Caenorhabditis elegans acp-6 – ACid Phosphatase family

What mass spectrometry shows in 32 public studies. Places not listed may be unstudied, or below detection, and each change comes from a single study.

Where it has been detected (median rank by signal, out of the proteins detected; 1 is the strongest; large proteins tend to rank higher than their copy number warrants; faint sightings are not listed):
whole body (Caenorhabditis elegans with Salmonella enterica)	no. 61 of 320 (1 study)
whole organism	no. 280 of 4100 (6 studies, 170 to 430)
whole animal	no. 310 of 4700 (4 studies, 60 to 350)
whole body	no. 230 of 1800 (9 studies, middle half 150 to 300)
dauer larva	no. 460 of 3100 (1 study)
L4 larva	no. 340 of 1700 (1 study)
young adult	no. 630 of 4900 (3 studies, 420 to 750)
larva	no. 660 of 3300 (1 study)
germline	no. 400 of 720 (1 study)
whole worm	no. 670 of 1400 (1 study)
adult worm	no. 1100 of 2100 (1 study)
intestine	no. 1100 of 1800 (1 study)
gonad	no. 1700 of 2500 (1 study)

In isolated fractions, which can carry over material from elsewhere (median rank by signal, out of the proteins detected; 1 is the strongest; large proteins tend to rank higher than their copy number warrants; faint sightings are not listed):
whole animal, insoluble fraction	no. 330 of 3900 (1 study)
whole animal, polysomes	no. 350 of 2900 (1 study)
whole-animal lysate, soluble fraction	no. 430 of 4000 (1 study)
whole-animal lysate, insoluble fraction	no. 480 of 2700 (1 study)

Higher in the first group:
single whole adult Caenorhabditis elegans worms; adult day 10 vs adult day 1: 3.4× (n=10)
single whole adult Caenorhabditis elegans worms; adult day 5 vs adult day 1: 7.2× (n=11)
insoluble fraction of lysate from non-synchronized hsp-17 deletion Caenorhabditis elegans heated at 37 °C; added Sip1 vs no added chaperone: 3.7× (n=4)
1-day-old adult Caenorhabditis elegans wild-type worms; cisplatin (300 ug/ml, 6 h) vs untreated: 1.3× (n=4)

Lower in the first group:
single whole adult Caenorhabditis elegans worms; adult day 10 vs adult day 5: 2.2× (n=10)
whole daf-2(e1370) mutant Caenorhabditis elegans larvae; L3 larvae (exiting dauer) vs dauer larvae: 1.9× (n=3)
insoluble protein aggregates from Caenorhabditis elegans; day 6 vs day 0, wild type: 3.3× (n=3)
whole adult C. elegans worms; day 5 vs day 1 of adulthood, wild type: 1.7× (n=4)
whole adult C. elegans worms; day 15 vs day 1 of adulthood, wild type: 3× (n=4)
whole adult Caenorhabditis elegans worms fed E. coli HT115; tif-1A RNAi vs control RNAi at adult day 12: 2.1× (n=5)
whole adult Caenorhabditis elegans worms fed E. coli HT115; ncl-1 RNAi vs control RNAi at adult day 6: 1.6× (n=5)
young adult Caenorhabditis elegans worms; vhl-1(ok161) mutant vs wild type: 1.5× (n=3)
whole 4-day-old adult Caenorhabditis elegans EG1285 unc-47p::GFP GABAergic reporter worms; 200 µg/mL silica nanoparticles vs water mock control: 2.7× (n=6)

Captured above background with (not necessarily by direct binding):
antiserum co-immunoprecipitations from lysate of mixed-stage Caenorhabditis elegans worms; Sip1 pull-down vs pre-immune serum control, at 37 °C: 3× (n=3)
antiserum co-immunoprecipitations from lysate of mixed-stage Caenorhabditis elegans worms; Hsp16.2 pull-down vs pre-immune serum control, at 37 °C: 3× (n=3)
TurboID proximity-labelling pull-downs from adult Caenorhabditis elegans; TurboID::PRG-1 pull-down vs TurboID::PIE-1 3'UTR control: 2.5× (n=3)
streptavidin pull-downs from whole-worm lysates of Caenorhabditis elegans; SUTU-7::TurboID pull-down vs rab-3 promoter TurboID control pull-down: quantified only in SUTU-7 TurboID (n=3)